Title: Parathion hydrolase-related protein (PTER) in Gallus gallus [E1BWG7]

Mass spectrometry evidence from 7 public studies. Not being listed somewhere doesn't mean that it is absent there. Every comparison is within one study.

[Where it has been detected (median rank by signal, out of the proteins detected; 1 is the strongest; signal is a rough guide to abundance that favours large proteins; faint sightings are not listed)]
* liver [no. 1400 of 5300 (1 study)]
* breast muscle [no. 880 of 1300 (1 study)]
* DT40 cells [no. 2800 of 6100 (1 study)]
* bursa of Fabricius (Gallus gallus with Reticuloendotheliosis virus) [no. 2900 of 5600 (1 study)]
* midbrain [no. 3900 of 5800 (1 study)]

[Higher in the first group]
* day 15 vs day 1 of chondrogenic culture — chondrogenic micromass cultures from chicken embryonic limb bud chondroprogenitor cells — 1.8-fold (n=3)
* day 6 vs day 1 of chondrogenic culture — chondrogenic micromass cultures from chicken embryonic limb bud chondroprogenitor cells — 2-fold (n=3)

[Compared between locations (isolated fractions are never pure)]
* migrasomes (collagen) vs cell body — Gallus gallus embryo cells — 2-fold lower (n=3)
* migrasomes (trypsin) vs cell body — Gallus gallus embryo cells — 2-fold lower (n=2)